Tb927.11.9890, signal recognition particle receptor alpha subunit, putative, Trypanosoma brucei

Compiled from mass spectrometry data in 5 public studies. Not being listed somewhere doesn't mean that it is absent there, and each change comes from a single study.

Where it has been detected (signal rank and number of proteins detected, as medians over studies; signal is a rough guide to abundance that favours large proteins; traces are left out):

- bloodstream form  rank 710 of 3900 (1 study)
- cultured cells  rank 1200 of 3700 (4 studies, 580 to 1600)

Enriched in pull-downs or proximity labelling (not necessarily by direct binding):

- streptavidin pull-downs from Trypanosoma brucei bloodstream forms | CARP3-BirA* proximity labelling vs control | quantified only in CARP3-BirA* (n=3)